## Gallus gallus EVL – Ena/VASP-like protein

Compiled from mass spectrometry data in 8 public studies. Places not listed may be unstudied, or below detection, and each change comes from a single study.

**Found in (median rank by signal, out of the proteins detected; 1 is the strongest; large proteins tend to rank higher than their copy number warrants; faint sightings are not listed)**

bursa of Fabricius (Gallus gallus with Reticuloendotheliosis virus) — rank 230 of 5600 (1 study)
DT40 cells — rank 520 of 5100 (2 studies, 480 to 570)
brain — rank 2100 of 6300 (1 study)
embryonic fibroblasts — rank 1300 of 2300 (1 study)
liver — rank 2800 of 5300 (1 study)

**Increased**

day 15 vs day 1 of chondrogenic culture, in chondrogenic micromass cultures from chicken embryonic limb bud chondroprogenitor cells: 1.9× (n=3)

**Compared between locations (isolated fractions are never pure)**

migrasomes (collagen) vs cell body, in Gallus gallus embryo cells: 1.4× higher (n=3)